== Pbx2 PBX homeobox 2, Rattus norvegicus [Q6MG87] ==

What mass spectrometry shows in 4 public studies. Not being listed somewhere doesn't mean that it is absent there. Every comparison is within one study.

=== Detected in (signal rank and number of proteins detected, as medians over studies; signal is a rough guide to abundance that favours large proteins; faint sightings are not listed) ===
primitive heart tube: no. 3200 of 7100 (1 study)
heart primordium: no. 3400 of 7200 (1 study)
bone marrow mesenchymal stromal cells: no. 4400 of 7300 (1 study)

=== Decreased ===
thapsigargin 200 nM (24 h) vs untreated — rat INS-1E insulinoma cells — 1.3-fold (n=2)

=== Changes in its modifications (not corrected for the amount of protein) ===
S330 phosphorylation (Q6MG87): hyperosmotic stress vs untreated — differentiated rat L6 myotubes — 2.3-fold lower (n=3)